Title: RRAS2 – RAS related 2, Canis lupus

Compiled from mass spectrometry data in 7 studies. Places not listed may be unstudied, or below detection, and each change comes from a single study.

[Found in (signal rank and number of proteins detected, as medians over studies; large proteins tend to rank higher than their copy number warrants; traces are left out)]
- mammary tumor — no. 1300 of 2000 (1 study)
- endothelial colony-forming cells — no. 4200 of 7200 (1 study)

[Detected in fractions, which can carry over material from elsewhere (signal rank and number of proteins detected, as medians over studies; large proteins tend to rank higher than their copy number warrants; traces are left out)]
- dog uterine stromal cells, extracellular vesicles — no. 97 of 2200 (1 study)
- MDCK cells, extracellular vesicles — no. 120 of 570 (1 study)
- proximal colon, mucus — no. 680 of 3200 (1 study)
- distal colon, mucus — no. 730 of 3600 (1 study)
- duodenum, mucus — no. 780 of 3300 (1 study)
- ileum, mucus — no. 770 of 3100 (1 study)

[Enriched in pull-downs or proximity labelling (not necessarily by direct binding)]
- claudin 12 pull-down vs GFP alone, in anti-GFP pull-downs from MDCK-C7 cells expressing tagged human claudins or GFP: 6.1x (n=4)
- claudin 14 pull-down vs GFP alone, in anti-GFP pull-downs from MDCK-C7 cells expressing tagged human claudins or GFP: 2x (n=4)
- claudin 2 pull-down vs GFP alone, in anti-GFP pull-downs from MDCK-C7 cells expressing tagged human claudins or GFP: 2.6x (n=4)
- claudin 24 pull-down vs GFP alone, in anti-GFP pull-downs from MDCK-C7 cells expressing tagged human claudins or GFP: 2.3x (n=4)
- claudin 9 pull-down vs GFP alone, in anti-GFP pull-downs from MDCK-C7 cells expressing tagged human claudins or GFP: 2x (n=4)
- Pals1-APEX2-EGFP with H2O2 (0 min) vs no-peroxide control, in streptavidin pull-downs of APEX2 proximity-labelled proteins from MDCK-II cells: quantified only in Pals1 0 min (n=3)